Polar metabolites in raw iceberg lettuce (Lactuca sativa)

Heads of iceberg lettuce bought at grocery stores were rinsed, chopped, freeze-dried and ground. Water-soluble metabolites were analysed by reversed-phase LC-MS in positive ion mode, which favours amino acids, amines, choline compounds and B vitamins.

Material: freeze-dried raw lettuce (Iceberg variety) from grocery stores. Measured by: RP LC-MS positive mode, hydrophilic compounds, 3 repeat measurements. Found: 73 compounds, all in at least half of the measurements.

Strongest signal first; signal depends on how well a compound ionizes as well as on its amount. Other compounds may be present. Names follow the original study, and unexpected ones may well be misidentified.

Glutamine; Asparagine; Isoleucine; Glutamic acid; Phosphocholine; Choline; Leucine; Valine; Threonine; Alanine; Phenylalanine; Arginine; Serine; Proline; Trigonelline; Aspartic acid; Tyrosine; Tryptophan; S-Methylmethionine; Phosphate; Lysine; Nicotianamine.
Methionine; Methylphosphate; Nicotinic acid riboside; Glycerophosphocholine; Adenosine; N-Monomethylarginine; Putrescine; Glycine; Hydroxyproline; beta-Alanine; Citrulline; NMN; Methionine sulfoxide; gamma-Glutamylglutamine; N-Acetylputrescine; Urocanic acid; N-Acetylglucosamine or N-Acetylgalactosamine; Ornithine; Dimethylethanolamine; Nicotinic acid; Nicotinamide riboside; Saccharopine.
N,N,N-Trimethyl-alanylproline betaine; 5'-Methylthioadenosine; Glutamic acid gamma-methyl ester; Pyridoxine; Glycerol 3-phosphate; N-Acetylserine; Thiamine; Glycerophosphoethanolamine; Pyridoxal; 4-Guanidinobutanoic acid; Homoserine lactone; 2-Hydroxyglutaric acid; 3-Phosphoglyceric acid; S-Adenosylmethionine; Ethanolamine; Spermidine; Imidazoleacetic acid; Glutathione disulfide; 1-Methyladenosine; 3-Amino-2-piperidone; 3-Ureidopropionic acid; Kynurenine.
gamma-Glutamylalanine; CMP; Glycerophosphoserine (tentative); N-Acetylmethionine sulfoxide; Sedoheptulose 7-phosphate; Methionine sulfone; Glycylvaline.

A broad set of free amino acids dominates, led by glutamine and asparagine, with the branched-chain amino acids isoleucine, leucine and valine also strong. Choline and phosphocholine, precursors of membrane phospholipids, rank high. Nicotianamine, a plant metal-chelating compound, is present.